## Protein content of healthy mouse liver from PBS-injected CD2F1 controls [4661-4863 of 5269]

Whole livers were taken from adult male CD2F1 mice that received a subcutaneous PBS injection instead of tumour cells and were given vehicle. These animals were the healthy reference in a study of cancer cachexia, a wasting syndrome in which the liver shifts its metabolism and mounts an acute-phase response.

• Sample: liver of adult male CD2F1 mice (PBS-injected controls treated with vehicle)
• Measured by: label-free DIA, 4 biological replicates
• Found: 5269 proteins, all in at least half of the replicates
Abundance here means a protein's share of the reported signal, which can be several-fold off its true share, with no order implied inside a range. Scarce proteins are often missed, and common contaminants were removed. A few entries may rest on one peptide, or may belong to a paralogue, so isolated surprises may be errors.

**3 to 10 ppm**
gene	accession
Acnat2	Q8BGG9
Acyp2	P56375
Ahctf1	Q8CJF7
Akap8	Q9DBR0
Akt1	P31750
Aox2	Q5SGK3
Arhgef7	Q9ES28
Arid1a	A2BH40
Arl15	Q8BGR6
Armh3	Q6PD19
Asap1	Q9QWY8
Asf1a	Q9CQE6
Atp2a1	Q8R429
Atp6ap1	Q9R1Q9
Atp7b	Q64446
Atrx	Q61687
B3gat3	P58158
Bad	Q61337
Bcap29	Q61334
Bin2	D3Z6Q9
Bloc1s3	Q5U5M8
Bop1	P97452
Bud31	Q6PGH1
C1qb	P14106
C1s1	Q8CG14
Cacfd1	Q8BG21
Ccnt1	Q9QWV9
Cd2bp2	Q9CWK3
Cd5l	Q9QWK4
Cdc40	Q9DC48
Cdc42ep1	Q91W92
Cemip2	Q5FWI3
Chmp2b	Q8BJF9
Cldnd1	Q9CQX5
Cln5	Q3UMW8
Cnot11	Q9CWN7
Cnot2	Q8C5L3
Cnpy4	Q8BQ47
Cox19	Q8K0C8
Cptp	Q8BS40
Ctf1	Q60753
Ctr9	Q62018
Ctu2	Q3U308
Cyb561d2	Q9WUE3
Cyb5d2	Q5SSH8
Cyb5r4	Q3TDX8
Cyth3/Cyth2/Cyth1	O08967
Dctn5	Q9QZB9
Dctpp1	Q9QY93
Dcun1d2	Q8BZJ7
Ddhd2	Q80Y98
Dennd1a	Q8K382
Dhx32	Q8BZS9
Dnph1	Q80VJ3
Dolk	Q8R2Y3
Enoph1	Q8BGB7
Epdr1	Q99M71
Esrra/Esrrb	O08580
Exoc6b	A6H5Z3
Exosc2	Q8VBV3
Fam25a	Q8CF02
Fas	P25446
Fbxl20	Q9CZV8
Fcer1g	P20491
Fkbp9	Q9Z247
Gbp2	Q9Z0E6
Gbp3	Q61107
Gimd1	E9PW74
Gipc1	Q9Z0G0
Git1	Q68FF6
Gnl3	Q8CI11
Gpatch8	A2A6A1
Gpr107	Q8BUV8
Gpr89	Q8BS95
Icmt	Q9EQK7
Ifi44	Q8BV66
Ifi44l	Q9BDB7
Ifit1	Q64282
Ifit3	Q64345
Ift80	Q8K057
Igfbp7	Q61581
Ikbkg	O88522
Ints1	Q6P4S8
Ints14	Q8R3P6
Irak4	Q8R4K2
Itga9	B8JK39
Itgb2	P11835
Kdsr	Q6GV12
Kif1c	O35071
Kif2a	P28740
Krr1	Q8BGA5
Litaf	Q9JLJ0
Lrrc8a	Q80WG5
Ltn1	Q6A009
Manba	Q8K2I4
Manbal	Q9D8X0
Map4k5	Q8BPM2
Mapre2	Q8R001
Mapt	P10637
Mfap1a/Mfap1b	C0HKD8
Micos10	Q7TNS2
Micu2	Q8CD10
Mlx	O08609
Mrpl57	Q9CQF8
Mtg1	Q8R2R6
Mtmr12	Q80TA6
Mtpap	Q9D0D3
Mul1	Q8VCM5
Naa20	P61600
Nckipsd	Q9ESJ4
Nob1	Q8BW10
Notch2	O35516
Nrp1	P97333
Nup160	Q9Z0W3
Nup37	Q9CWU9
Nup85	Q8R480
Ogfod2	Q9CQ04
P01675	P01675
P06330	P06330
Palm	Q9Z0P4
Pbxip1	Q3TVI8
Pdcl3	Q8BVF2
Pecam1	Q08481
Pet117	P0DJF2
Pglyrp2	Q8VCS0
Pgs1	Q8BHF7
Pigl	Q5SX19
Pip4k2a	O70172
Pitpnc1	Q8K4R4
Pja1	O55176
Plod1	Q9R0E2
Plpp1	Q61469
Pnpla7	A2AJ88
Poglut3	G5E897
Ppp1r3g	Q9CW07
Proz	Q9CQW3
Prpf38a	Q4FK66
Qrich1	Q3UA37
Rab12	P35283
Rab24	P35290
Rabgap1	A2AWA9
Rabl6	Q5U3K5
Ranbp17	Q99NF8
Rapgef5	Q8C0Q9
Rbm5	Q91YE7
Rbmx	Q9WV02
Reps2	Q80XA6
Rint1	Q8BZ36
Rnase4	Q9JJH1
Rnf170	Q8CBG9
Rnf31	Q924T7
Rnf40	Q3U319
Rrp1	P56183
Rrp1b	Q91YK2
Sbno1	Q689Z5
Sdhaf1	Q3U276
Sec22a	Q8BH47
Selenow	P63300
Siglec1	Q62230
Sipa1	P46062
Sirpa	P97797
Skt	A2AQ25
Slc17a5	Q8BN82
Slc2a1	P17809
Slc30a10	Q3UVU3
Slc43a3	A2AVZ9
Smad2/Smad3	Q62432
Sp100	O35892
Srpk1	O70551
Ssu72	Q9CY97
Stap2	Q8R0L1
Stmn1	P54227
Stx6	Q9JKK1
Sun2	Q8BJS4
Synrg	Q5SV85
Taf9b/Taf9	Q6NZA9
Tcp11l2	Q8K1H7
Tdrkh	Q80VL1
Tgoln1	Q62313
Thoc3	Q8VE80
Tmem106b	Q80X71
Tmem177	Q8BPE4
Tmf1	B9EKI3
Tprg1l	Q9DBS2
Trip6	Q9Z1Y4
Trmt1l	A2RSY6
Trmt5	Q9D0C4
Ttc9c	Q810A3
Txnl4a	P83877
Ubl7	Q91W67
Uevld	Q3U1V6
Ugt1a2	P70691
Utp18	Q5SSI6
Vps37c	Q8R105
Vwf	Q8CIZ8
Wdr18	Q4VBE8
Wdr26	Q8C6G8
Yeats4	Q9CR11
Zc3hc1	Q80YV2
Zdhhc5	Q8VDZ4
Zfand2b	Q91X58
Zhx2	Q8C0C0
Znrf2	Q71FD5